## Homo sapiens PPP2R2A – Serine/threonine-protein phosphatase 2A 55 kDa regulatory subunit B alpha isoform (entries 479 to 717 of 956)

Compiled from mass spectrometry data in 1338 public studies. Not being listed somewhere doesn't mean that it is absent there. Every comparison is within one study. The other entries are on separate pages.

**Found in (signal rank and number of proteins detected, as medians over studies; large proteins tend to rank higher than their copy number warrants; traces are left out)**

- sperm: #1300 of 3300 (8 studies, middle half 1000 to 1500)
- ARPE-19 cells: #1800 of 6600 (2 studies, 1600 to 2000)
- myocardium: #1200 of 2800 (1 study)
- gastric cancer cell lines: #1900 of 7500 (1 study)
- T cells: #1300 of 3700 (7 studies, 930 to 1900)
- LN-229 cells: #1200 of 2900 (1 study)
- ileum: #1300 of 3500 (1 study)
- right atrial appendage: #1400 of 3900 (1 study)
- esophagus: #1300 of 3400 (5 studies, 880 to 1700)
- 3D bone model: #1300 of 3300 (1 study)
- A431/CCKBR cells: #1300 of 3500 (1 study)
- esophageal epithelium: #1100 of 2500 (1 study)
- olfactory neuroepithelial cells: #1200 of 2900 (1 study)
- podocytes: #1200 of 2900 (1 study)
- tumor: #1700 of 6200 (1 study)
- macrophages: #1400 of 3900 (1 study)
- breast cell lines: #1100 of 2300 (1 study)
- low-density neutrophils: #1300 of 3200 (1 study)
- subcutaneous adipose tissue: #1400 of 3900 (3 studies, 1300 to 2200)
- acute myeloid leukemia cells: #1500 of 4300 (1 study)
- NCI-H660 cells: #2200 of 9500 (1 study)
- meningioma: #1000 of 2100 (1 study)
- DKFZ-BT66 cells: #1700 of 5700 (1 study)
- type 1 skeletal muscle fibers: #970 of 1900 (1 study)
- KG-1a cells: #1700 of 6000 (1 study)
- transplanted colon organoids: #1500 of 4700 (1 study)
- MDA-MB-231-LM2 cells: #1700 of 5600 (1 study)
- myotubes: #1300 of 3500 (2 studies, 1200 to 1400)
- CHME3 cells: #1400 of 3800 (1 study)
- astrocytes (Homo sapiens with Severe acute respiratory syndrome coronavirus 2): #1700 of 5600 (1 study)
- peripheral blood leukocytes: #1400 of 4100 (1 study)
- WI-38 cells: #1100 of 2500 (1 study)
- Huh-7 Lunet cells: #1200 of 2700 (1 study)
- CD8+ T cells: #1200 of 2600 (3 studies, 1200 to 1700)
- prostate cancer cells: #2100 of 8400 (2 studies, 1100 to 3100)
- jejunal mucosa: #1800 of 6400 (1 study)
- iPSC-derived midbrain dopaminergic neurons: #1900 of 6800 (2 studies, 1700 to 2000)
- MDA-MB-468 cells: #1800 of 6200 (4 studies, 910 to 2000)
- PNT1A cells: #1700 of 5300 (1 study)
- iris: #1200 of 2800 (1 study)
- appendix: #1000 of 2000 (1 study)
- retinal pigment epithelium: #1900 of 7100 (1 study)
- leukemic stem/progenitor cells: #2000 of 7800 (1 study)
- RT-112 cells: #1200 of 2600 (2 studies)
- A549 cells (Homo sapiens with Severe acute respiratory syndrome coronavirus 2): #1500 of 4100 (4 studies, 1000 to 1800)
- Patu-T cells: #1200 of 2800 (1 study)
- frontal lobe: #1300 of 3000 (1 study)
- Burkitt lymphoma tumor: #1600 of 4900 (1 study)
- renal proximal tubular epithelial cells: #2000 of 7500 (1 study)
- ovarian tumor: #2100 of 8100 (2 studies, 1900 to 2300)
- HK-2 cells (Homo sapiens with Severe acute respiratory syndrome coronavirus 2): #1500 of 4300 (1 study)
- air-liquid interface bronchial epithelial cultures (Homo sapiens with Rhinovirus C): #1000 of 1900 (1 study)
- renal proximal tubular epithelial cells (Homo sapiens with BK polyomavirus): #2000 of 7500 (1 study)
- astrocytes: #1500 of 4000 (3 studies, 940 to 1700)
- DAOY cells: #1800 of 5900 (2 studies, 1200 to 2500)
- PL45 cells: #1200 of 2500 (1 study)
- CD8+ CAR-T cells: #1900 of 6400 (1 study)
- medulloblastoma tumor: #2100 of 8300 (1 study)
- myospheres: #1200 of 2500 (1 study)
- teratoma: #1400 of 3400 (1 study)
- naive pluripotent stem cells: #1500 of 4300 (1 study)
- mobilized peripheral blood CD34+ cells: #2200 of 8300 (1 study)
- patient-derived glioblastoma cells: #1500 of 4100 (1 study)
- HCC1937 cells: #1500 of 4100 (1 study)
- Capan-2 cells: #1400 of 3700 (2 studies, 1300 to 1600)
- amygdala: #990 of 1700 (1 study)
- peripheral blood leukemia cells: #1800 of 5600 (3 studies, 1600 to 1800)
- CD4+ CAR-T cells: #1700 of 5100 (1 study)
- T47D cells: #1600 of 4300 (8 studies, middle half 1400 to 1600)
- bone marrow: #1500 of 3800 (2 studies, 1300 to 1700)
- head and neck squamous cell carcinoma tumor: #2300 of 9200 (1 study)
- HL-60 cells: #1800 of 5400 (5 studies, 1200 to 1900)
- type 2 skeletal muscle fibers: #1100 of 1900 (1 study)
- hematopoietic stem cells: #1400 of 3500 (1 study)
- pancreatic islets: #1800 of 5800 (2 studies, 1600 to 2000)
- Tig120 fibroblasts: #1400 of 3500 (1 study)
- CD3+ T cells: #1400 of 3100 (1 study)
- Ishikawa cells: #1800 of 5400 (2 studies, 1300 to 2200)
- pancreatic tumor: #2200 of 8200 (2 studies, 1500 to 2900)
- retina: #1600 of 4100 (2 studies, 960 to 2200)
- HMy2.C1R cells: #2100 of 7700 (1 study)
- Caco-2 cells: #1700 of 4900 (6 studies, 1200 to 1900)
- monocyte-derived macrophages: #1700 of 5000 (8 studies, middle half 1300 to 2200)
- SW1710 cells: #1200 of 2500 (1 study)
- colon: #1600 of 4300 (6 studies, 1100 to 2300)
- cultured breast cell line: #2100 of 6900 (1 study)
- brainstem organoids: #1400 of 3000 (1 study)
- ACH-3P cells: #1300 of 2600 (1 study)
- C-28/I2 cells: #1500 of 3800 (1 study)
- kidney organoids: #1500 of 3800 (2 studies, 1100 to 2000)
- craniopharyngioma: #1500 of 3600 (1 study)
- cervical squamous cell carcinoma cells: #2000 of 6300 (1 study)
- activated CD4+ T cells: #1500 of 3400 (1 study)
- metastatic pancreatic ductal adenocarcinoma tumor: #2100 of 7000 (1 study)
- SupT1 cells: #1200 of 2300 (1 study)
- SK-MEL-28 cells: #2100 of 7000 (2 studies, 2000 to 2200)
- lung tumor: #1700 of 4700 (5 studies, 1000 to 3700)
- monocytes (Homo sapiens with Zika virus): #1300 of 2800 (1 study)
- HepG2 cells: #2000 of 6000 (20 studies, middle half 1600 to 2600)
- adrenal gland: #2000 of 6300 (3 studies, 1600 to 2400)
- H1299 cells: #2200 of 7300 (3 studies, 2100 to 2600)
- KMS-34 cells: #1700 of 4700 (1 study)
- kidney tubules: #1800 of 5000 (1 study)
- conventional CD4+ T cells: #1400 of 3000 (1 study)
- astrocytes (Homo sapiens with Human immunodeficiency virus 1 with Severe acute respiratory syndrome coronavirus 2): #1900 of 5600 (1 study)
- bronchoalveolar lavage fluid: #1700 of 4600 (1 study)
- lung microvascular endothelial cells: #1700 of 4600 (1 study)
- Huh1 cells: #1900 of 5900 (2 studies, 1800 to 2100)
- induced regulatory T cells: #1500 of 3500 (1 study)
- ovarian carcinoma: #1700 of 4400 (1 study)
- Caki-1 cells: #1100 of 1700 (2 studies, 800 to 1300)
- peripheral blood AML blasts: #1900 of 5500 (1 study)
- skin-derived mast cells: #1600 of 4100 (1 study)
- cartilage chondrocytes: #1400 of 3100 (1 study)
- chronic lymphocytic leukemia cells: #1600 of 3800 (3 studies, 1000 to 1700)
- exocrine pancreas: #2000 of 5800 (2 studies, 1900 to 2000)
- carotid atherosclerotic plaque: #1700 of 4400 (1 study)
- regulatory T cells: #1400 of 3100 (1 study)
- pheochromocytoma cells: #1600 of 3600 (1 study)
- HCT-15 cells: #2000 of 5900 (2 studies, 830 to 3200)
- HD-MB03 cells: #1700 of 4300 (2 studies, 1500 to 1900)
- cytotrophoblast progenitor cells: #1400 of 2900 (1 study)
- ovary: #1600 of 3600 (2 studies, 1200 to 1900)
- SUIT-2 cells: #1300 of 2500 (1 study)
- cancer-associated fibroblasts: #2100 of 6700 (2 studies, 1600 to 2700)
- JSQ-3 cells: #1500 of 3300 (1 study)
- H1792 cells: #1400 of 2900 (1 study)
- oral squamous cell carcinoma: #1800 of 4600 (1 study)
- EBC-1 cells: #2200 of 7100 (1 study)
- visceral adipose tissue: #1300 of 2300 (3 studies, 1100 to 1500)
- primary hepatocytes: #1900 of 5400 (2 studies, 1800 to 2100)
- CD4+CCR6+ T cells: #1900 of 5000 (1 study)
- KYSE-270 cells: #2400 of 8300 (1 study)
- colon mucosa: #1600 of 3700 (4 studies, 1500 to 2000)
- bone marrow mesenchymal stromal cells: #1800 of 4800 (2 studies, 1500 to 2200)
- epidermal keratinocytes: #1400 of 2900 (3 studies, 520 to 1900)
- iPSC-derived neuronal cells: #2300 of 7600 (1 study)
- pancreatic stroma: #1200 of 2000 (1 study)
- aortic valve: #1700 of 3800 (1 study)
- colorectal tumor: #1700 of 4000 (5 studies, 1400 to 2400)
- breast tumor: #1700 of 4100 (5 studies, 740 to 2400)
- Calu-3 cells: #2300 of 7400 (2 studies, 2000 to 2600)
- epithelium overlying fibroblastic foci: #1300 of 2500 (1 study)
- SK-N-SH cells (Homo sapiens with West Nile virus): #1500 of 3200 (1 study)
- honeycomb cyst airway: #1600 of 3500 (1 study)
- AML blasts: #2100 of 5800 (2 studies, 1800 to 2300)
- H1975 cells: #1500 of 3000 (1 study)
- HCA2 fibroblasts: #1200 of 2000 (1 study)
- lung: #1600 of 3400 (9 studies, middle half 1500 to 2000)
- ventricular zone: #1400 of 2600 (1 study)
- skin tumor: #2200 of 6500 (1 study)
- pancreas: #1400 of 2600 (5 studies, 1100 to 1700)
- circulating osteoprogenitor cells: #1500 of 2900 (1 study)
- rectal cancer: #1700 of 4000 (1 study)
- amniotic fluid cells: #1400 of 2700 (1 study)
- HFE145 cells: #1300 of 2400 (1 study)
- CaOV3 cells: #1900 of 5000 (1 study)
- SGBS preadipocytes: #1400 of 2600 (1 study)
- SK-N-SH cells (Homo sapiens with Japanese encephalitis virus): #1600 of 3200 (1 study)
- kidney cortex: #2200 of 6200 (1 study)
- HFF-1 cells (Homo sapiens with Monkeypox virus): #1500 of 3000 (1 study)
- platelets: #1600 of 3500 (5 studies, 1200 to 1700)
- small airway: #1400 of 2600 (1 study)
- MCF7 and T47D cells: #2400 of 7400 (1 study)
- bone marrow mesenchymal stem cells: #2100 of 5500 (2 studies, 1600 to 2600)
- SK-N-SH cells (Homo sapiens with Severe acute respiratory syndrome coronavirus 2): #1900 of 4600 (1 study)
- SK-N-SH cells: #1600 of 3300 (1 study)
- Huh7 cells (Homo sapiens with Severe acute respiratory syndrome coronavirus 2): #2100 of 5900 (2 studies, 1800 to 2400)
- sputum: #1200 of 1800 (1 study)
- CD34+ bone marrow cells: #1800 of 4100 (1 study)
- A1847 cells: #1900 of 4400 (1 study)
- glomerulus: #1500 of 2900 (2 studies, 1100 to 2000)
- monocytes: #1500 of 2900 (4 studies, 1200 to 2300)
- bone marrow leukemic blasts: #1300 of 2200 (1 study)
- OVCAR-3 cells: #2600 of 8700 (2 studies, 1200 to 4100)
- K029A cells: #2300 of 6600 (1 study)
- HSMM-C3 cells: #1800 of 4100 (1 study)
- Huh7 xenograft tumor (Homo sapiens with Mus musculus): #1900 of 4400 (1 study)
- KM12 cells: #2100 of 5500 (2 studies, 950 to 3300)
- NB4 cells: #2000 of 4900 (2 studies, 1600 to 2400)
- adipose-derived stem cells: #1600 of 3100 (1 study)
- umbilical cord blood: #1300 of 2200 (1 study)
- LS180 cells: #3000 of 11000 (1 study)
- intermediate monocytes: #1800 of 4100 (1 study)
- HepaRG cells: #1400 of 2300 (2 studies, 1300 to 1500)
- mitral valve: #1600 of 3000 (1 study)
- HEK293T cells (Homo sapiens with Severe acute respiratory syndrome coronavirus 2): #2100 of 5200 (1 study)
- tonsil: #1400 of 2200 (1 study)
- alveolar type 2 epithelial cells: #1500 of 2600 (1 study)
- giant cell tumor of bone cells: #2500 of 7000 (1 study)
- KG-1 cells: #2300 of 6000 (1 study)
- trigeminal ganglion: #1400 of 2300 (1 study)
- HK-2 cells: #2000 of 4600 (2 studies, 1900 to 2100)
- muscle-tendon tissue: #1600 of 3000 (1 study)
- cortical plate: #1500 of 2600 (1 study)
- mesangial cells: #2500 of 6800 (1 study)
- TT cells: #2700 of 8100 (1 study)
- RH36 cells: #2000 of 4300 (1 study)
- hepatocyte spheroids: #1800 of 3700 (1 study)
- exocrine pancreas parenchyma: #1500 of 2500 (1 study)
- Panc 10.05 cells: #2200 of 5500 (1 study)
- Huh7 cells (Homo sapiens with MERS coronavirus): #2500 of 6900 (1 study)
- lymph node: #1400 of 2000 (1 study)
- osteosarcoma cells: #2600 of 7100 (1 study)
- ovarian clear cell carcinoma cells: #2400 of 6100 (1 study)
- NCI-H23 cells: #2300 of 5400 (2 studies, 1300 to 3200)
- Huh7 cells (Homo sapiens with SARS coronavirus): #2500 of 6500 (1 study)
- MD55A3 cells: #2700 of 7700 (1 study)
- pleura: #2300 of 5500 (1 study)
- CFPAC-1 cells: #1500 of 2300 (1 study)
- KURAMOCHI cells: #2200 of 5100 (1 study)
- HMC3 cells: #2800 of 8100 (2 studies, 1200 to 4400)
- synovial membrane: #2600 of 7000 (1 study)
- liver: #2200 of 4800 (18 studies, middle half 1800 to 2200)
- H1944 cells: #1600 of 2700 (1 study)
- induced hepatocytes: #2400 of 5900 (1 study)
- AMO-1 cells: #2300 of 5300 (1 study)
- NCI-H292 cells: #2400 of 6000 (1 study)
- mature monocyte-derived dendritic cells: #2000 of 3800 (1 study)
- fibroblastic foci: #1700 of 2700 (1 study)
- monocyte-derived mature dendritic cells: #2000 of 3900 (1 study)
- osteoblasts: #2700 of 7100 (1 study)
- AC16 cells (Homo sapiens with Severe acute respiratory syndrome coronavirus 2): #2100 of 4400 (1 study)
- epithelial cells: #1700 of 2900 (1 study)
- UPMM3 cells: #1900 of 3200 (1 study)
- SaOS-2 cells: #2400 of 5400 (2 studies)
- tumor-associated macrophages: #2200 of 4700 (2 studies, 1500 to 3000)
- LN-18 cells: #1600 of 2300 (1 study)
- stem cell-derived islets: #2300 of 4700 (1 study)
- meninges: #1800 of 2800 (2 studies, 1300 to 2200)
- bone marrow stromal stem cells: #2000 of 3700 (1 study)
- cardiac microtissue: #1900 of 3300 (1 study)
- BxPC-3 cells: #1800 of 2900 (2 studies, 1300 to 2400)
- valve interstitial cells: #2900 of 7600 (1 study)
- nasal mucosa: #2100 of 4000 (1 study)
- OMM2.3 cells: #2000 of 3300 (1 study)
- NIH:OVCAR-3 cells: #2400 of 4900 (1 study)
- C3A cells: #2000 of 3400 (1 study)
- WM-266-4 cells: #1700 of 2500 (1 study)